## Sus scrofa Cartilage associated protein (CRTAP)

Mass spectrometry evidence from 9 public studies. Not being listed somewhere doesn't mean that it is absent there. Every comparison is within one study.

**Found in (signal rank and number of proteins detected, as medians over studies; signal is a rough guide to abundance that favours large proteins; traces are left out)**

endometrium; #760 of 5100 (1 study)
anterior pituitary cells; #950 of 6400 (1 study)
articular cartilage; #340 of 520 (1 study)
granulosa cells; #1000 of 3100 (1 study)
airway leukocytes; #1400 of 2400 (1 study)
pancreatic ductal organoids; #4000 of 8300 (1 study)
longissimus dorsi muscle; #3300 of 5100 (1 study)
lung; #4000 of 6100 (1 study)

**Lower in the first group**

240 days vs 60 days of age, in backfat of Ningxiang barrow pigs: 1.6-fold (n=3)
360 days vs 60 days of age, in backfat of Ningxiang barrow pigs: 1.5-fold (n=3)